SOS2 Son of sevenless homolog 2, Homo sapiens

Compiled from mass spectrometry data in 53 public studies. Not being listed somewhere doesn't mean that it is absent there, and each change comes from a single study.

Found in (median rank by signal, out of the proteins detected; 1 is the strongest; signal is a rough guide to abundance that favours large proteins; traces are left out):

• sputum; #520 of 2000 (1 study)
• blood neutrophils; #2300 of 4100 (5 studies, 1200 to 2600)
• iPSC-derived dopaminergic neurons; #3400 of 8800 (1 study)
• neutrophils; #2200 of 3200 (3 studies, 1400 to 3000)
• vertebra bone marrow; #3000 of 5400 (1 study)
• kidney tubular epithelial cells; #4400 of 9200 (1 study)
• pelvis bone marrow; #3500 of 5500 (1 study)
• HEK293T cells; #4900 of 9800 (2 studies, 3200 to 6700)
• iPSC-derived neurons; #4100 of 6600 (1 study)
• TEX cells; #4400 of 6800 (1 study)
• lymphoma cell lines; #5100 of 9100 (1 study)
• LM2 cells; #4500 of 7100 (1 study)
• prefrontal cortex; #5100 of 8500 (1 study)
• induced neurons; #5000 of 8000 (2 studies, 4100 to 5800)
• MAST109 cells; #5400 of 8700 (1 study)
• VCaP cells; #4900 of 7100 (1 study)
• white matter; #4800 of 6900 (1 study)
• urothelial cells (Homo sapiens with BK polyomavirus); #5000 of 7500 (1 study)
• urothelial cells; #5100 of 7500 (1 study)
• SH-SY5Y cells; #5300 of 8100 (4 studies, 2100 to 6300)
• NCI-H660 cells; #5900 of 9500 (1 study)
• NB1 cells; #5600 of 8300 (2 studies, 4200 to 7000)
• KCNR cells; #5800 of 8700 (1 study)
• iPSC-derived macrophages; #5900 of 9100 (1 study)
• A549 cells; #5900 of 8700 (2 studies, 5600 to 6100)
• Mast97 cells; #6000 of 8700 (1 study)
• SK-MEL-28 cells; #7300 of 11000 (1 study)
• MDA-MB-468 cells; #7500 of 11000 (1 study)

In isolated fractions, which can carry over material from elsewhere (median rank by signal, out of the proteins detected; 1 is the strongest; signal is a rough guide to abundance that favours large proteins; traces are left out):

• MRC-5 cells, membranes; #230 of 870 (1 study)
• MOLM-14 cells, extracellular vesicles; #540 of 2800 (1 study)

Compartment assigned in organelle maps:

• cytosol; NCI-H2009 cells, HEK293 cells
• cytosol, including cytoskeleton; HCC827 cells

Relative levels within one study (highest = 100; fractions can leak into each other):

• HCC70 cells 100, SK-BR-3 cells 77, MCF7 cells 71, BT-549 cells 63, down to HCC1569 cells 55
• COG-LL-394h cells 100, TALL-104 cells 96, NALM-16 cells 89, COG-LL-355h cells 71, down to A3 cells 41

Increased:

• human A431 epidermoid carcinoma cells | gefitinib (48 h) vs untreated, both with control siRNA | 1.5x (n=3)
• human A549-ACE2 cells | SARS-CoV-2 infection (24 h) vs uninfected | 1.4x (n=2)
• 10-week cortical organoids differentiated from human induced pluripotent stem cells vs human induced pluripotent stem cells (UCLiOO017-A-1 line) | cortical organoids (IDMA medium) vs undifferentiated iPSCs | quantified only in IDMA organoid (n=3)
• human hiPSC-derived Ngn2-induced neurons vs human hiPSCs | Ngn2-induced neurons (18 days) vs hiPSCs | 3.9x (n=2)
• H9 human embryonic stem cells differentiating into induced neurons by NGN2 induction | day 1 vs day 0 of neuronal differentiation | 1.5x (n=2)
• H9 human embryonic stem cells differentiating into induced neurons by NGN2 induction | day 2 vs day 0 of neuronal differentiation | 1.8x (n=2)
• H9 human embryonic stem cells differentiating into induced neurons by NGN2 induction | day 4 vs day 0 of neuronal differentiation | 2.7x (n=2)
• H9 human embryonic stem cells differentiating into induced neurons by NGN2 induction | day 6 vs day 0 of neuronal differentiation | 3.5x (n=2); this study has 3 more such comparisons
• human induced pluripotent stem cells differentiated into keratinocytes in culture | day 17 of differentiation vs day 0 | 2.8x (n=5)
• human KOLF2.1J iPSCs differentiated into neurons in culture | day 3 of neuronal differentiation vs undifferentiated iPSCs | 2.5x (n=5)
• human KOLF2.1J iPSCs differentiated into neurons in culture | day 7 of neuronal differentiation vs undifferentiated iPSCs | 3.3x (n=5)
• human KOLF2.1J iPSCs differentiated into neurons in culture | day 10 of neuronal differentiation vs undifferentiated iPSCs | 3.8x (n=5)
• human KOLF2.1J iPSCs differentiated into neurons in culture | day 14 of neuronal differentiation vs undifferentiated iPSCs | 2.9x (n=5); this study has 2 more such comparisons
• human Ff-I01 iPSCs differentiated into hepatocyte-like cells in 2D culture | day 21 of differentiation vs day 0 iPSCs | 4.1x (n=3)
• human MDA-MB-231 breast cancer cells | palbociclib (7 days) vs DMSO, in serum-containing medium | 1.9x (n=2)
• human MDA-MB-231 breast cancer cells | palbociclib (7 days) vs DMSO, serum-free medium for the last 24 h | 1.5x (n=3)
• human NCI-H1944 lung adenocarcinoma cells | IFN-γ (48 h) vs no IFN-γ, both with PTP4A1 siRNA | 1.3x (n=3)
• human PC3 cells | compound T (48 h) vs DMSO | 2x (n=3)
• human ReNcell neural stem cells differentiated into neurons | day 3 vs day 0 of neuronal induction, 2D culture | 1.9x (n=2)
• human ReNcell neural stem cells differentiated into neurons | day 8 vs day 0 of neuronal induction, 2D culture | 2.1x (n=2)
• human ReNcell neural stem cells differentiated into neurons | day 18 vs day 0 of neuronal induction, 2D culture | 1.8x (n=2)
• human ReNcell neural stem cells differentiated into neurons | day 3 vs day 0 of neuronal induction, 3D culture | 1.4x (n=2)
• human ReNcell neural stem cells differentiated into neurons | day 18 vs day 0 of neuronal induction, 3D culture | 1.4x (n=2)
• in vitro differentiated human SGBS adipocytes | 10 µM TCBPS vs DMSO (8 days) | 1.5x (n=4)

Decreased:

• primary B cells isolated from human peripheral blood and cultured | EBV infection (2 days) vs uninfected | 1.6x (n=3)
• primary B cells isolated from human peripheral blood and cultured | EBV infection (4 days) vs uninfected | 2.2x (n=3)
• primary B cells isolated from human peripheral blood and cultured | EBV infection (7 days) vs uninfected | 2.4x (n=3)
• primary B cells isolated from human peripheral blood and cultured | EBV infection (14 days) vs uninfected | 2.3x (n=3)
• primary B cells isolated from human peripheral blood and cultured | EBV infection (28 days) vs uninfected | 2x (n=3)
• human hTERT-RPE-1 cells synchronised with palbociclib | 6 h (S phase) vs 0 h after release from palbociclib arrest | 1.4x (n=2)
• human hTERT-RPE-1 cells synchronised with palbociclib | 10 h (G2) vs 0 h after release from palbociclib arrest | 1.4x (n=2)
• extracellular vesicles secreted by human MOLM-14 acute myeloid leukemia cells | 100 nM crenolanib vs DMSO control | 2.4x (n=3)
• extracellular vesicles secreted by human MOLM-14 acute myeloid leukemia cells | 10 nM crenolanib plus 50 nM HPI-1 vs DMSO control | 2.1x (n=3)

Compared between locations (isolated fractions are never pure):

• Homo sapiens CD4+ T cells | nucleus vs cytosol, resting cells | 3.2x lower (n=3)
• Homo sapiens CD4+ T cells | membrane/organelle fraction vs cytosol, resting cells | 2.3x lower (n=3)
• extracellular vesicles from conditioned medium of human Jurkat cells | 100,000 g pellet vs 10,000 g pellet | 3.3x higher (n=3)

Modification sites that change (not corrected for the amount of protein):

• S1132 phosphorylation (Q07890): human BT-474 cells | 10% serum (10 min) vs untreated | 6.2x lower (n=4)
• S1132 phosphorylation (Q07890): human ML-1 cells | 10% serum (10 min) vs untreated | 44x lower (n=4)
• S1202 phosphorylation (Q07890): human ML-1 cells | 10% serum (10 min) vs untreated | 4.7x higher (n=4)
• S1267 phosphorylation (Q07890): human MIA PaCa-2 cells | 10% serum (10 min) vs untreated | 3.7x lower (n=4)
• S1267 phosphorylation (Q07890): human ML-1 cells | 10% serum (10 min) vs untreated | 6.4x lower (n=4)
• S1315 phosphorylation (Q07890): human cardiac myocytes (HCM) in culture | 10% serum (10 min) vs untreated | 4.8x higher (n=4)
• S1315 phosphorylation (Q07890): human HaCaT cells | 10% serum (10 min) vs untreated | 6.8x higher (n=4)
• S1315 phosphorylation (Q07890): human ML-1 cells | 10% serum (10 min) vs untreated | 4.5x higher (n=4)